## Plasmodium falciparum CRAL/TRIO domain-containing protein, putative (PF3D7_1127600)

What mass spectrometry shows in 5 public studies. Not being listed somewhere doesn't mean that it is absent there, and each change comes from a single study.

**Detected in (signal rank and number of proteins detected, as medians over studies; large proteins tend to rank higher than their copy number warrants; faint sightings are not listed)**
stage V gametocytes [rank 270 of 2300 (1 study)]
gametocytes [rank 560 of 4300 (1 study)]
cultured cells [rank 1000 of 4100 (1 study)]
cultured cells (Plasmodium falciparum with Homo sapiens) [rank 840 of 2500 (1 study)]

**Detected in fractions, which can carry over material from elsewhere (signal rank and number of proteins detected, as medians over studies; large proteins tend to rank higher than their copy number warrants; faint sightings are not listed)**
gametocytes, 45-60% sucrose fraction [rank 150 of 1700 (1 study)]
gametocytes, 35-45% sucrose fraction [rank 260 of 1700 (1 study)]

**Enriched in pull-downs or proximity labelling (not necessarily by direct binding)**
streptavidin pull-downs from asynchronous blood-stage Plasmodium falciparum parasites with endogenously tagged AP4 mu subunit and N-terminally fused miniTurbo | rapalog vs no rapalog (N-terminal miniTurbo) | 2.4× (n=2)